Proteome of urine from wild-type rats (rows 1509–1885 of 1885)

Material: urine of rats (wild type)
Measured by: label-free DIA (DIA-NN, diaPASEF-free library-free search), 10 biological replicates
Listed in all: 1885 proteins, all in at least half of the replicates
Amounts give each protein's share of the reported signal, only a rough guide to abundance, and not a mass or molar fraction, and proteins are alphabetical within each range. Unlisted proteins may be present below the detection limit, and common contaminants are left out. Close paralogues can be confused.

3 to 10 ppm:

| gene name | description |
| --- | --- |
| A0A0G2K9Z5 |  |
| Abcc2 | ATP-binding cassette sub-family C member 2 |
| Aco2 | Aconitate hydratase, mitochondrial |
| Acrbp | Acrosin-binding protein |
| Actbl2 | Actin, beta-like 2 |
| Adam10 | Disintegrin and metalloproteinase domain-containing protein 10 |
| Adgrg6 | Adhesion G-protein coupled receptor G6 |
| Aldoart2 | Fructose-bisphosphate aldolase |
| Angptl1 | Angiopoietin-like 1 |
| Ankib1 | RBR-type E3 ubiquitin transferase |
| Anxa7 | Annexin |
| Aplp2 | Amyloid beta precursor like protein 2 |
| Apoa1 | Apolipoprotein A-I |
| Arl15 | ADP-ribosylation factor-like protein 15 |
| Arl8b | ADP-ribosylation factor-like protein 8B |
| Arpc5 | Actin-related protein 2/3 complex subunit 5 |
| Art3 | NAD(P)(+)--arginine ADP-ribosyltransferase |
| Asmtl | Acetylserotonin O-methyltransferase-like |
| Atp6v0a1 | V-type proton ATPase 116 kDa subunit a 1 |
| Atp6v1b1 | Vacuolar proton pump subunit B |
| Atxn10 | Ataxin-10 |
| Banf1 | Barrier-to-autointegration factor |
| Bpifa2f | BPI fold containing family A, member 2F |
| Bzw1 | eIF5-mimic protein 2 |
| Cadm4 | Cell adhesion molecule 4 |
| Cc2d1b | Coiled-coil and C2 domain-containing protein 1B |
| Cdh17 | Cadherin-17 |
| Cdk5 | Cyclin-dependent kinase 5 |
| Cdv3 | Protein CDV3 homolog |
| Cela3b | Chymotrypsin like elastase 3B |
| Chkb | Choline/ethanolamine kinase |
| Chmp2b | Charged multivesicular body protein 2B |
| Ciapin1 | Anamorsin |
| Ckm | Creatine kinase M-type |
| Clca4 | Chloride channel accessory 4 |
| Clec3b |  |
| Clic5 | Chloride intracellular channel protein 5 |
| Col11a1 | Collagen alpha-1(XI) chain |
| Col4a1 | Collagen type IV alpha 1 chain |
| Copb1 | Coatomer subunit beta |
| Cops2 | COP9 signalosome complex subunit 2 |
| Cops6 | COP9 signalosome complex subunit 6 |
| Cpped1 | Serine/threonine-protein phosphatase CPPED1 |
| Csf1r | receptor protein-tyrosine kinase |
| Ddb1 | Damage-specific DNA binding protein 1 |
| Ddx3x | RNA helicase |
| Dip2c | Disco-interacting protein 2 homolog C |
| Dld | Dihydrolipoyl dehydrogenase, mitochondrial |
| Dnaja4 | DnaJ (Hsp40) homolog, subfamily A, member 4 |
| Dop1b | DOP1 leucine zipper like protein B |
| Dpyd | Dihydropyrimidine dehydrogenase [NADP(+)] |
| Dync2h1 | Cytoplasmic dynein 2 heavy chain 1 |
| Eloc | Elongin-C |
| ENSRNOG00000067056 | Ig-like domain-containing protein |
| Etf1 | Eukaryotic peptide chain release factor subunit 1 |
| Exoc4 | Exocyst complex component 4 |
| Fahd2a | Oxaloacetate tautomerase Fahd2a, mitochondrial |
| Flnb | Filamin B |
| Fmnl1 | Formin-like 1 |
| Fmod | Fibromodulin |
| Galnt2 | Polypeptide N-acetylgalactosaminyltransferase |
| Get3 | ATPase Get3 |
| Glyctk | Glycerate kinase |
| Gps1 | COP9 signalosome complex subunit 1 |
| Gsta6 | Glutathione S-transferase A6 |
| Guca2a | Guanylin |
| Hdhd2 | Haloacid dehalogenase-like hydrolase domain-containing protein 2 |
| Hibadh | 3-hydroxyisobutyrate dehydrogenase, mitochondrial |
| Hjv | Hemojuvelin |
| Hk1 | Hexokinase-1 |
| Hmcn1 | Hemicentin 1 |
| Hspa1a/Hspa1b | Heat shock 70 kDa protein 1A |
| Hspd1 | 60 kDa heat shock protein, mitochondrial |
| Htatip2 | Protein HTATIP2 |
| Hyi | Putative hydroxypyruvate isomerase |
| Idua | Alpha-L-iduronidase |
| Ipo5 | Importin 5 |
| Iqcb1 | IQ motif containing B1 |
| Itga3 | Integrin alpha-3 |
| Itln1 | Intelectin 1 |
| Ivd | Isovaleryl-CoA dehydrogenase, mitochondrial |
| Krt8 | Keratin, type II cytoskeletal 8 |
| Kynu | Kynureninase |
| Lancl1 | Glutathione S-transferase LANCL1 |
| Lcn4 | Lipocalin 4 like 2 |
| Lsr | Lipolysis-stimulated lipoprotein receptor |
| Lztfl1 | Leucine zipper transcription factor-like protein 1 |
| M0R7M5 |  |
| Masp1 | Mannan-binding lectin serine protease 1 |
| Mgat4a | Alpha-1,3-mannosyl-glycoprotein 4-beta-N-acetylglucosaminyltransferase A |
| Mthfr | Methylenetetrahydrofolate reductase |
| Mtm1 | Myotubularin |
| Myh10 | Myosin-10 |
| Myo5c | Myosin VC |
| Nap1l4 | Nucleosome assembly protein 1-like 4 |
| Nf2 | Merlin |
| Nsfl1c | NSFL1 cofactor p47 |
| Opcml | Opioid-binding protein/cell adhesion molecule |
| Ostf1 | Osteoclast-stimulating factor 1 |
| Pacc1 | Proton-activated chloride channel |
| Pcmt1 | Protein-L-isoaspartate(D-aspartate) O-methyltransferase |
| Pdgfrb | Platelet-derived growth factor receptor beta |
| Pdlim1 | PDZ and LIM domain protein 1 |
| Pfdn5 | Prefoldin subunit 5 |
| Pfdn6 | Prefoldin subunit 6 |
| Pgm2 | Phosphoglucomutase 2 |
| Ppcs | Phosphopantothenate--cysteine ligase |
| Ppid | Peptidyl-prolyl cis-trans isomerase D |
| Ppme1 | Protein phosphatase methylesterase 1 |
| Ppp1r7 | Protein phosphatase 1 regulatory subunit 7 |
| Ppp2r1b | Serine/threonine-protein phosphatase 2A 65 kDa regulatory subunit A beta isoform |
| Ppp2r2a | Serine/threonine-protein phosphatase 2A 55 kDa regulatory subunit B alpha isoform |
| Ppp3ca | Protein phosphatase 3 catalytic subunit alpha |
| Prdx3 | Thioredoxin-dependent peroxide reductase, mitochondrial |
| Prkaa2 | 5'-AMP-activated protein kinase catalytic subunit alpha-2 |
| Prkaca | cAMP-dependent protein kinase catalytic subunit alpha |
| Prkag1 | 5'-AMP-activated protein kinase subunit gamma-1 |
| Prss27 | Serine protease 27 |
| Prune1 | Exopolyphosphatase PRUNE1 |
| Psma4 | Proteasome subunit alpha type-4 |
| Psma6 | Proteasome subunit alpha type-6 |
| Psmb1 | Proteasome subunit beta type-1 |
| Psmc3 | 26S proteasome regulatory subunit 6A |
| Ptpro |  |
| Ptprs | Receptor-type tyrosine-protein phosphatase S |
| Rab11fip5 | Rab11 family-interacting protein 5 |
| Rab18 | Ras-related protein Rab-18 |
| Rab21 | Ras-related protein Rab-21 |
| Rab29 | Ras-related protein Rab-7L1 |
| Rab4a | Ras-related protein Rab-4A |
| Rabggta | Geranylgeranyl transferase type-2 subunit alpha |
| Rabggtb | Geranylgeranyl transferase type-2 subunit beta |
| Rbks | Ribokinase |
| Rig1 | RNA helicase |
| Rpl12 | Large ribosomal subunit protein uL11 |
| Rpl17 | Large ribosomal subunit protein uL22 |
| Rpl6 | Large ribosomal subunit protein eL6 |
| Rpl7 | Large ribosomal subunit protein uL30 |
| Rps14 | Small ribosomal subunit protein uS11 |
| Rps3 | Small ribosomal subunit protein uS3 |
| Sephs1 | Selenide, water dikinase 1 |
| Serpinb6a |  |
| Sh3tc1 | SH3 domain and tetratricopeptide repeats 1 |
| Sil1 | Nucleotide exchange factor SIL1 |
| Sirt2 | NAD-dependent protein deacetylase sirtuin-2 |
| Slc34a3 | Sodium-dependent phosphate transport protein 2C |
| Slc4a4 | Electrogenic sodium bicarbonate cotransporter 1 |
| Slc5a12 | Solute carrier family 5 member 12 |
| Slco2a1 | Solute carrier organic anion transporter family member 2A1 |
| Snx12 | Sorting nexin 12 |
| Snx2 | Sorting nexin-2 |
| Snx3 | Sorting nexin-3 |
| Spr | Sepiapterin reductase |
| Stk38 | non-specific serine/threonine protein kinase |
| Strap | Serine-threonine kinase receptor-associated protein |
| Sytl5 | Synaptotagmin-like protein 5 |
| Taldo1 | Transaldolase |
| Tbc1d10b | TBC1 domain family, member 10b |
| Tbc1d13 | TBC1 domain family member 13 |
| Tex101 | Testis expressed 101 |
| Tnfaip8 | Tumor necrosis factor alpha-induced protein 8 |
| Tnpo1 | Transportin-1 |
| Tpt1 | Translationally-controlled tumor protein |
| Tsn | Translin |
| Tstd1 |  |
| Uba5 | Ubiquitin-like modifier-activating enzyme 5 |
| Ubqln1 | Ubiquilin-1 |
| Uqcrb | Cytochrome b-c1 complex subunit 7 |
| Vwa5a | von Willebrand factor A domain-containing protein 5A |
| Xdh | Xanthine dehydrogenase/oxidase |
| Yars1 | Tyrosine--tRNA ligase, cytoplasmic |

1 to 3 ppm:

| symbol | protein |
| --- | --- |
| Acaa2 | 3-ketoacyl-CoA thiolase, mitochondrial |
| Acr | Acrosin |
| Acsm2 | Acyl-coenzyme A synthetase ACSM2, mitochondrial |
| Actr1b | Beta-centractin |
| Ada | Adenosine deaminase |
| Ahnak | AHNAK nucleoprotein |
| Aif1l | Allograft inflammatory factor 1-like |
| Ak4 | Adenylate kinase 4, mitochondrial |
| Akr1b7 | Aldo-keto reductase family 1 member B7 |
| Amdhd2 | N-acetylglucosamine-6-phosphate deacetylase |
| Arfgef2 | Brefeldin A-inhibited guanine nucleotide-exchange protein 2 |
| Atp5f1c | ATP synthase F(1) complex subunit gamma, mitochondrial |
| Atp6ap1 | V-type proton ATPase subunit S1 |
| Atp9a | Phospholipid-transporting ATPase |
| Baiap2l2 | BAR/IMD domain-containing adapter protein 2-like 2 |
| Bmp3 | Bone morphogenetic protein 3 |
| Bst1 | ADP-ribosyl cyclase/cyclic ADP-ribose hydrolase 2 |
| C1qtnf5 | Complement C1q tumor necrosis factor-related protein 5 |
| C1rl | Complement C1r subcomponent-like protein |
| C4b | Complement C4B |
| Cab39l | Calcium binding protein 39-like |
| Camk1 | Calcium/calmodulin-dependent protein kinase type 1 |
| Cant1 | Soluble calcium-activated nucleotidase 1 |
| Car7 |  |
| Ccny | Cyclin Y |
| Cd302 | CD302 antigen |
| Cdh6 | Cadherin-6 |
| Chmp4c | Charged multivesicular body protein 4c |
| Clca1 | Calcium-activated chloride channel regulator 1 |
| Clec2d2 | C-type lectin domain family 2 member D2 |
| Cnnm3 | Metal transporter |
| Cops3 | COP9 signalosome complex subunit 3 |
| Corin | Atrial natriuretic peptide-converting enzyme |
| Cs | Citrate synthase, mitochondrial |
| Csnk1g3 | Casein kinase I isoform gamma-3 |
| Dctn1 | Dynactin subunit 1 |
| Dctn2 | Dynactin subunit 2 |
| Ddx1 | ATP-dependent RNA helicase DDX1 |
| Defb22 | Beta-defensin |
| Depdc7 | DEP domain-containing protein 7 |
| Dhrs7l1 | Dehydrogenase/reductase (SDR family) member 7 |
| Dpy30 |  |
| Ecpas | Ecm29 proteasome adaptor and scaffold |
| Eif1 | Eukaryotic translation initiation factor 1 |
| Eif4a2 | Eukaryotic initiation factor 4A-II |
| Endod1 | Endonuclease domain containing 1 |
| Enoph1 | Enolase-phosphatase E1 |
| Ephx2 | Bifunctional epoxide hydrolase 2 |
| Exoc6 | Exocyst complex component 6 |
| Exoc8 | Exocyst complex component 8 |
| Fmo3 | Flavin-containing monooxygenase 3 |
| Fst | Follistatin |
| G6pdx | Glucose-6-phosphate 1-dehydrogenase |
| Gfpt1 | Glutamine--fructose-6-phosphate aminotransferase [isomerizing] 1 |
| Gmppa | Mannose-1-phosphate guanylyltransferase regulatory subunit alpha |
| Gsdme | Gasdermin E |
| Guk1 | Guanylate kinase |
| H1-0 | Histone H1.0 |
| Herc4 | Probable E3 ubiquitin-protein ligase HERC4 |
| Hnrnpa2b1 | Heterogeneous nuclear ribonucleoproteins A2/B1 |
| Hoga1 | 4-hydroxy-2-oxoglutarate aldolase, mitochondrial |
| Hpn | Serine protease hepsin |
| Hspa4l | Heat shock 70 kDa protein 4L |
| Hspb1 | Heat shock protein beta-1 |
| Icam2 | Intercellular adhesion molecule 2 |
| Idnk | Probable gluconokinase |
| Ift172 | Intraflagellar transport protein 172 homolog |
| Ift25 | Intraflagellar transport protein 25 homolog |
| Iglon5 | IgLON family member 5 |
| Il6st | Interleukin-6 receptor subunit beta |
| Inpp1 |  |
| Kazald1 | Kazal-type serine peptidase inhibitor domain 1 |
| Kif13b | Kinesin family member 13B |
| Lamc1 | Laminin subunit gamma-1 |
| Lancl2 | LanC-like protein 2 |
| Lgals3 | Galectin-3 |
| Lmna | Prelamin-A/C |
| Lpal2 | Lipoprotein(a) like 2, pseudogene |
| Lxn | Latexin |
| Man1c1 | alpha-1,2-Mannosidase |
| Man2c1 | Alpha-mannosidase 2C1 |
| Matn4 | Matrilin 4 |
| Mettl26 | Methyltransferase-like 26 |
| Mgat2 | Alpha-1,6-mannosyl-glycoprotein 2-beta-N-acetylglucosaminyltransferase |
| Msrb1 | Methionine-R-sulfoxide reductase B1 |
| Myh14 | Myosin heavy chain 14 |
| Naca | Naca protein |
| Nagk | N-acetyl-D-glucosamine kinase |
| Naglu | Alpha-N-acetylglucosaminidase |
| Naxd | ATP-dependent (S)-NAD(P)H-hydrate dehydratase |
| Nckap1 | Nck-associated protein 1 |
| Ncoa7 | Nuclear receptor coactivator 7 |
| Niban1 | Protein Niban 1 |
| Nmes1 | Normal mucosa of esophagus-specific gene 1 protein |
| Np4 | Defensin alpha 4 |
| Npl | N-acetylneuraminate lyase |
| Npr3 | Atrial natriuretic peptide receptor 3 |
| Nrg4 |  |
| Oat | Ornithine aminotransferase, mitochondrial |
| Ogn | Mimecan |
| Os9 | Protein OS-9 |
| Otulin | ubiquitinyl hydrolase 1 |
| Pdcd5 | Programmed cell death protein 5 |
| Pdhb | Pyruvate dehydrogenase E1 component subunit beta, mitochondrial |
| Phykpl | 5-phosphohydroxy-L-lysine phospho-lyase |
| Pld1 | Phospholipase D1 |
| Prkab1 | 5'-AMP-activated protein kinase subunit beta-1 |
| Prps1 | Ribose-phosphate pyrophosphokinase 1 |
| Psma2 | Proteasome subunit alpha type-2 |
| Psmc2 | 26S proteasome regulatory subunit 7 |
| Psmc4 | 26S proteasome regulatory subunit 6B |
| Psmc5 | 26S proteasome regulatory subunit 8 |
| Psmc6 | 26S proteasome regulatory subunit 10B |
| Psmd11 | 26S proteasome non-ATPase regulatory subunit 11 |
| Psmd2 | 26S proteasome non-ATPase regulatory subunit 2 |
| Psmd3 |  |
| Ptbp1 | Polypyrimidine tract-binding protein 1 |
| Pygl | Glycogen phosphorylase, liver form |
| Rab11fip1 | Rab11 family-interacting protein 1 |
| Rab13 | Ras-related protein Rab-13 |
| Rab17 |  |
| Rdh16 | Retinol dehydrogenase 16 |
| Rilpl2 | RILP-like protein 2 |
| Rpl10a | Large ribosomal subunit protein uL1 |
| Rpl35a | Large ribosomal subunit protein eL33 |
| Rpl9 | Large ribosomal subunit protein uL6 |
| Rplp2 | Large ribosomal subunit protein P2 |
| Rps20 | Small ribosomal subunit protein uS10 |
| Rps4x | Small ribosomal subunit protein eS4 |
| Rufy3 | Protein RUFY3 |
| S100a8 | Protein S100-A8 |
| Scarb2 | Lysosome membrane protein 2 |
| Scrn3 | Secernin 3 |
| Sestd1 | SEC14 domain and spectrin repeat-containing protein 1 |
| Shbg | Sex hormone-binding globulin |
| Shtn1 | Shootin-1 |
| Slc26a6 | Solute carrier family 26 member 6 |
| Slco1a6 | Solute carrier organic anion transporter family member 1A6 |
| Spata18 | Mitochondria-eating protein |
| Spint3 | Serine peptidase inhibitor, Kunitz type, 3 |
| Spock2 | SPARC/osteonectin, cwcv and kazal like domains proteoglycan 2 |
| Sptbn2 | Spectrin beta chain, non-erythrocytic 2 |
| Srr | Serine racemase |
| Stx2 | Syntaxin-2 |
| Tm9sf3 | Transmembrane 9 superfamily member |
| Tollip | Toll-interacting protein |
| Trpv4 | Transient receptor potential cation channel subfamily V member 4 |
| Ttc38 | Tetratricopeptide repeat protein 38 |
| Tyro3 | Tyrosine-protein kinase receptor TYRO3 |
| Ube2v1 | Ubiquitin conjugating enzyme E2 V1 |
| Uggt1 | UDP-glucose:glycoprotein glucosyltransferase 1 |
| Uqcrc2 | Cytochrome b-c1 complex subunit 2, mitochondrial |
| Uso1 | General vesicular transport factor p115 |
| Usp7 | Ubiquitin carboxyl-terminal hydrolase 7 |
| Vcsa2 | Variable coding sequence A2 |
| Vps26a | Vacuolar protein sorting-associated protein 26A |
| Vsig10l | V-set and immunoglobulin domain containing 10 like |
| Xkr5 | XK-related protein |
| Xpo1 | Exportin-1 |

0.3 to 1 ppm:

| gene | protein name |
| --- | --- |
| Akr1c1 | Aldo-keto reductase family 1, member C1 |
| Ampd3 | AMP deaminase 3 |
| Bin1 | Myc box-dependent-interacting protein 1 |
| C8b | Complement component C8 beta chain |
| Casp6 | Caspase-6 |
| Cdh4 | Cadherin-4 |
| Ces2c | Acylcarnitine hydrolase |
| Clint1 | Clathrin interactor 1 |
| Copg1 | Coatomer subunit gamma-1 |
| Cpa1 | Carboxypeptidase A1 |
| Cyb5a | Cytochrome b5 |
| Dync1i2 | Cytoplasmic dynein 1 intermediate chain 2 |
| Eefsec |  |
| Eif4b | Eukaryotic translation initiation factor 4B |
| Fermt2 | FERM domain containing kindlin 2 |
| Fgg | Fibrinogen gamma chain |
| Gas2 | Growth arrest-specific protein 2 |
| Gstm5 | Glutathione S-transferase Mu 5 |
| Ipo4 | Importin 4 |
| Ireb2 | Iron-responsive element-binding protein 2 |
| Itga1 | Integrin alpha-1 |
| Kbtbd11 | Kelch repeat and BTB domain containing 11 |
| Krit1 | Krev interaction trapped protein 1 |
| Lamb2 | Laminin subunit beta-2 |
| Lrrc26 | Leucine-rich repeat-containing protein 26 |
| M0R9U2 |  |
| Meak7 | MTOR-associated protein MEAK7 |
| Memo1 | Protein MEMO1 |
| Mon2 | Protein MON2 homolog |
| Mtr | Methionine synthase |
| Nrdc | Nardilysin |
| Pcdh18 |  |
| Pi4ka | Phosphatidylinositol 4-kinase alpha |
| Pkn1 | Serine/threonine-protein kinase N1 |
| Prkaa1 | 5'-AMP-activated protein kinase catalytic subunit alpha-1 |
| Prkar2b | cAMP-dependent protein kinase type II-beta regulatory subunit |
| Rack1 | Small ribosomal subunit protein RACK1 |
| Rapgef3 | Rap guanine nucleotide exchange factor 3 |
| Rarres2 | Retinoic acid receptor responder protein 2 |
| Slc22a8 | Organic anion transporter 3 |
| Spam1 | Hyaluronidase PH-20 |
| Spon1 | Spondin-1 |
| Stambp | STAM-binding protein |
| Tspan14 | Tetraspanin |
| Unc119b | Malectin |
| Usp9x | ubiquitinyl hydrolase 1 |
| Vps26b | VPS26 retromer complex component B |